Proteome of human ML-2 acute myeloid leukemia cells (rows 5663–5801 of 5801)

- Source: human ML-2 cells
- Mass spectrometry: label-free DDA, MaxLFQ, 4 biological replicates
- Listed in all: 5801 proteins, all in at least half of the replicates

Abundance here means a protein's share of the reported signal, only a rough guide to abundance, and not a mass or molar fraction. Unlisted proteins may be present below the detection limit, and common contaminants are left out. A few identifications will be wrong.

- PLSCR1 (Phospholipid scramblase 1)	2.4 ppm, found in 2 of 4
- SLC30A7 (Zinc transporter 7)	2.4 ppm, found in 2 of 4
- RNF34 (E3 ubiquitin-protein ligase RNF34)	2.4 ppm, found in 3 of 4
- TIFA (TRAF-interacting protein with FHA domain-containing protein A)	2.4 ppm
- DYSF (Dysferlin)	2.3 ppm, found in 2 of 4
- SLC66A2 (Solute carrier family 66 member 2)	2.3 ppm, found in 2 of 4
- KANSL3 (KAT8 regulatory NSL complex subunit 3)	2.3 ppm, found in 2 of 4
- LRRC25 (Leucine-rich repeat-containing protein 25)	2.3 ppm, found in 3 of 4
- CEP43 (Centrosomal protein 43)	2.3 ppm, found in 2 of 4
- IGFBP2 (Insulin-like growth factor-binding protein 2)	2.3 ppm, found in 2 of 4
- GIMAP1 (GTPase IMAP family member 1)	2.3 ppm, found in 2 of 4
- ALG12 (Dol-P-Man:Man(7)GlcNAc(2)-PP-Dol alpha-1,6-mannosyltransferase)	2.2 ppm
- MYO1E (Unconventional myosin-Ie)	2.2 ppm, found in 2 of 4
- PHACTR2 (Phosphatase and actin regulator 2)	2.2 ppm, found in 2 of 4
- SSBP3 (Single-stranded DNA-binding protein 3)	2.2 ppm, found in 2 of 4
- USP13 (Ubiquitin carboxyl-terminal hydrolase 13)	2.2 ppm, found in 2 of 4
- FXYD5 (FXYD domain-containing ion transport regulator 5)	2.2 ppm, found in 2 of 4
- VEZT (Vezatin)	2.2 ppm, found in 2 of 4
- BPGM (Bisphosphoglycerate mutase)	2.2 ppm, found in 2 of 4
- SLC39A14 (Metal cation symporter ZIP14)	2.2 ppm, found in 2 of 4
- ASDURF (ASNSD1 upstream open reading frame protein)	2.2 ppm, found in 2 of 4
- CENPQ (Centromere protein Q)	2.2 ppm, found in 2 of 4
- TEC (Tyrosine-protein kinase Tec)	2.2 ppm, found in 2 of 4
- GOLGA8R (Golgin subfamily A member 8R)	2.2 ppm, found in 2 of 4
- TAF8 (Transcription initiation factor TFIID subunit 8)	2.1 ppm, found in 2 of 4
- ING1 (Inhibitor of growth protein 1)	2.1 ppm, found in 2 of 4
- PTDSS2 (Phosphatidylserine synthase 2)	2.1 ppm, found in 2 of 4
- MT-ND1 (NADH-ubiquinone oxidoreductase chain 1)	2.1 ppm, found in 2 of 4
- DNAJB14 (DnaJ homolog subfamily B member 14)	2.1 ppm, found in 2 of 4
- VAV2 (Guanine nucleotide exchange factor VAV2)	2.1 ppm, found in 2 of 4
- TWSG1 (Twisted gastrulation protein homolog 1)	2.1 ppm, found in 2 of 4
- ARHGAP11A (Rho GTPase-activating protein 11A)	2.1 ppm, found in 2 of 4
- KIAA0319L (Dyslexia-associated protein KIAA0319-like protein)	2.1 ppm, found in 2 of 4
- WDR54 (WD repeat-containing protein 54)	2 ppm, found in 3 of 4
- RAB33B (Ras-related protein Rab-33B)	2 ppm, found in 3 of 4
- GOLM1 (Golgi membrane protein 1)	2 ppm, found in 2 of 4
- FAM118A (Protein FAM118A)	2 ppm, found in 2 of 4
- SART3	2 ppm, found in 2 of 4
- RABL2B/RABL2A (Rab-like protein 2B)	2 ppm, found in 2 of 4
- NFYA (Nuclear transcription factor Y subunit alpha)	2 ppm, found in 2 of 4
- FAM83D (Protein FAM83D)	2 ppm, found in 2 of 4
- SEL1L3 (Protein sel-1 homolog 3)	2 ppm, found in 2 of 4
- SNTB2 (Beta-2-syntrophin)	2 ppm, found in 2 of 4
- OTUD5 (OTU domain-containing protein 5)	2 ppm, found in 2 of 4
- PAPOLG (Poly(A) polymerase gamma)	2 ppm, found in 2 of 4
- TFPT (TCF3 fusion partner)	1.9 ppm, found in 2 of 4
- RPP25 (Ribonuclease P protein subunit p25)	1.9 ppm, found in 2 of 4
- TADA1 (Transcriptional adapter 1)	1.9 ppm, found in 2 of 4
- AMPD3 (AMP deaminase 3)	1.9 ppm, found in 2 of 4
- B4GALT5 (Beta-1,4-galactosyltransferase 5)	1.9 ppm, found in 3 of 4
- SDHD (Succinate dehydrogenase [ubiquinone] cytochrome b small subunit, mitochondrial)	1.9 ppm, found in 2 of 4
- DENND4B (DENN domain-containing protein 4B)	1.9 ppm, found in 2 of 4
- GTPBP6 (Putative GTP-binding protein 6)	1.9 ppm, found in 2 of 4
- ZBTB33 (Transcriptional regulator Kaiso)	1.9 ppm, found in 2 of 4
- CINP (Cyclin-dependent kinase 2-interacting protein)	1.8 ppm, found in 2 of 4
- TENT4B (Terminal nucleotidyltransferase 4B)	1.8 ppm, found in 2 of 4
- FBXO45 (F-box/SPRY domain-containing protein 1)	1.8 ppm, found in 2 of 4
- CCNT2 (Cyclin-T2)	1.8 ppm, found in 2 of 4
- OSGEPL1 (tRNA N6-adenosine threonylcarbamoyltransferase, mitochondrial)	1.8 ppm, found in 2 of 4
- PLPP6 (Polyisoprenoid diphosphate/phosphate phosphohydrolase PLPP6)	1.8 ppm, found in 2 of 4
- SLC35B1 (Solute carrier family 35 member B1)	1.8 ppm, found in 2 of 4
- ORAI1 (Calcium release-activated calcium channel protein 1)	1.7 ppm, found in 2 of 4
- MYBL2 (Myb-related protein B)	1.7 ppm, found in 2 of 4
- LZTR1 (Leucine-zipper-like transcriptional regulator 1)	1.7 ppm, found in 2 of 4
- SLC9A6 (Sodium/hydrogen exchanger 6)	1.7 ppm, found in 2 of 4
- ZNF131 (Zinc finger protein 131)	1.7 ppm, found in 2 of 4
- AIRIM (AFG2-interacting ribosome maturation factor)	1.7 ppm, found in 2 of 4
- CD300LF (CMRF35-like molecule 1)	1.7 ppm, found in 2 of 4
- SLC38A9 (Neutral amino acid transporter 9)	1.7 ppm, found in 2 of 4
- FDX2 (Ferredoxin-2, mitochondrial)	1.7 ppm, found in 2 of 4
- SYTL1 (Synaptotagmin-like protein 1)	1.7 ppm, found in 2 of 4
- BOLA1 (BolA-like protein 1)	1.7 ppm, found in 2 of 4
- ANAPC13 (Anaphase-promoting complex subunit 13)	1.7 ppm, found in 3 of 4
- COA1 (Cytochrome c oxidase assembly factor 1 homolog)	1.6 ppm, found in 2 of 4
- SUV39H1 (Histone-lysine N-methyltransferase SUV39H1)	1.6 ppm, found in 2 of 4
- GID4 (Glucose-induced degradation protein 4 homolog)	1.6 ppm, found in 2 of 4
- GALNT3 (Polypeptide N-acetylgalactosaminyltransferase 3)	1.6 ppm, found in 2 of 4
- SLC31A1 (High affinity copper uptake protein 1)	1.6 ppm, found in 2 of 4
- CLASRP (CLK4-associating serine/arginine rich protein)	1.6 ppm, found in 2 of 4
- CLDND1 (Claudin domain-containing protein 1)	1.6 ppm, found in 2 of 4
- SERINC3 (Serine incorporator 3)	1.6 ppm, found in 2 of 4
- ATG12 (Ubiquitin-like protein ATG12)	1.5 ppm, found in 2 of 4
- SIL1 (Nucleotide exchange factor SIL1)	1.5 ppm, found in 2 of 4
- TMCO3 (Transmembrane and coiled-coil domain-containing protein 3)	1.5 ppm, found in 2 of 4
- FUT7 (Alpha-(1,3)-fucosyltransferase 7)	1.5 ppm, found in 2 of 4
- N4BP2L2 (NEDD4-binding protein 2-like 2)	1.5 ppm, found in 2 of 4
- FIZ1 (Flt3-interacting zinc finger protein 1)	1.5 ppm, found in 2 of 4
- DHRSX (Polyprenol dehydrogenase)	1.5 ppm, found in 2 of 4
- SNRNP48 (U11/U12 small nuclear ribonucleoprotein 48 kDa protein)	1.5 ppm, found in 2 of 4
- FAM204A (Protein FAM204A)	1.5 ppm, found in 2 of 4
- SMIM7 (Small integral membrane protein 7)	1.5 ppm, found in 2 of 4
- PARP2 (Poly [ADP-ribose] polymerase 2)	1.4 ppm, found in 2 of 4
- HMGXB4 (HMG domain-containing protein 4)	1.4 ppm, found in 2 of 4
- WASHC2C (WASH complex subunit 2C)	1.4 ppm, found in 2 of 4
- PDZD8 (PDZ domain-containing protein 8)	1.4 ppm, found in 2 of 4
- DHRS11 (Dehydrogenase/reductase SDR family member 11)	1.4 ppm, found in 2 of 4
- NCBP2AS2 (Protein NCBP2AS2)	1.4 ppm, found in 2 of 4
- ATG2B (Autophagy-related protein 2 homolog B)	1.4 ppm, found in 2 of 4
- RARS2 (Probable arginine--tRNA ligase, mitochondrial)	1.4 ppm, found in 2 of 4
- EBF3 (Transcription factor COE3)	1.4 ppm, found in 2 of 4
- MAD2L2 (Mitotic spindle assembly checkpoint protein MAD2B)	1.4 ppm, found in 2 of 4
- COMP (Cartilage oligomeric matrix protein)	1.3 ppm, found in 2 of 4
- THEM4 (Acyl-coenzyme A thioesterase THEM4)	1.3 ppm, found in 2 of 4
- ROGDI (Protein rogdi homolog)	1.3 ppm, found in 2 of 4
- MRTFB (Myocardin-related transcription factor B)	1.3 ppm, found in 2 of 4
- BTD (Biotinidase)	1.3 ppm, found in 2 of 4
- FBXL19 (F-box/LRR-repeat protein 19)	1.3 ppm, found in 2 of 4
- AP5M1 (AP-5 complex subunit mu-1)	1.3 ppm, found in 2 of 4
- TRIM13 (E3 ubiquitin-protein ligase TRIM13)	1.2 ppm, found in 2 of 4
- BICD1 (Protein bicaudal D homolog 1)	1.2 ppm, found in 2 of 4
- VGLL4 (Transcription cofactor vestigial-like protein 4)	1.2 ppm, found in 2 of 4
- FANCG (Fanconi anemia group G protein)	1.2 ppm, found in 2 of 4
- SNX9 (Sorting nexin-9)	1.2 ppm, found in 2 of 4
- TANGO2 (Transport and Golgi organization protein 2 homolog)	1.2 ppm, found in 2 of 4
- MLX (Max-like protein X)	1.2 ppm, found in 2 of 4
- WWOX (WW domain-containing oxidoreductase)	1.2 ppm, found in 2 of 4
- MRPL52 (Large ribosomal subunit protein mL52)	1.1 ppm, found in 2 of 4
- ITGA7 (Integrin alpha-7)	1.1 ppm, found in 2 of 4
- STX2 (Syntaxin-2)	1.1 ppm, found in 2 of 4
- METTL15 (12S rRNA N(4)-cytidine methyltransferase METTL15)	1.1 ppm, found in 2 of 4
- C2orf69 (Mitochondrial protein C2orf69)	1.1 ppm, found in 2 of 4
- ZCCHC4 (rRNA N(6)-adenosine-methyltransferase ZCCHC4)	1.1 ppm, found in 2 of 4
- COMTD1 (Catechol O-methyltransferase domain-containing protein 1)	1.1 ppm, found in 2 of 4
- MSL3 (MSL complex subunit 3)	1.1 ppm, found in 2 of 4
- METTL17 (Ribosome assembly protein METTL17, mitochondrial)	1 ppm, found in 2 of 4
- FBXO28 (F-box only protein 28)	1 ppm, found in 2 of 4
- WDFY2 (WD repeat and FYVE domain-containing protein 2)	1 ppm, found in 2 of 4
- SATB2 (DNA-binding protein SATB2)	1 ppm, found in 2 of 4
- MPV17L2 (Mpv17-like protein 2)	0.99 ppm, found in 2 of 4
- MFSD12 (Major facilitator superfamily domain-containing protein 12)	0.96 ppm, found in 2 of 4
- EDEM1 (ER degradation-enhancing alpha-mannosidase-like protein 1)	0.93 ppm, found in 2 of 4
- DTWD1 (tRNA-uridine aminocarboxypropyltransferase 1)	0.91 ppm, found in 2 of 4
- DVL3 (Segment polarity protein dishevelled homolog DVL-3)	0.83 ppm, found in 2 of 4
- TCEANC2 (Transcription elongation factor A N-terminal and central domain-containing protein 2)	0.74 ppm, found in 2 of 4
- CCM2 (Cerebral cavernous malformations 2 protein)	0.71 ppm, found in 2 of 4
- ZNF654 (Zinc finger protein 654)	0.71 ppm, found in 2 of 4
- ARL6 (ADP-ribosylation factor-like protein 6)	0.63 ppm, found in 2 of 4
- SOS1 (Son of sevenless homolog 1)	0.59 ppm, found in 2 of 4
- TRMT44 (Probable tRNA (uracil-O(2)-)-methyltransferase)	0.17 ppm, found in 2 of 4